## SYNJ1, Synaptojanin-1 in Bos taurus

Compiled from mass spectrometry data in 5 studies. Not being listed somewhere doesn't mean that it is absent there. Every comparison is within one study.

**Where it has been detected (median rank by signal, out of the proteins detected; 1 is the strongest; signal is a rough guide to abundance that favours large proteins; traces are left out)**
* arcuate nucleus	#300 of 4300 (1 study)
* cerebral cortex	#230 of 1200 (1 study)
* anterior pituitary	#1900 of 3800 (1 study)
* kidney	#3200 of 5200 (1 study)

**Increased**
* small extracellular vesicles isolated by ultracentrifugation from foetal bovine serum; heat inactivation after EV depletion vs heat inactivation before EV depletion: 2.6x (n=3)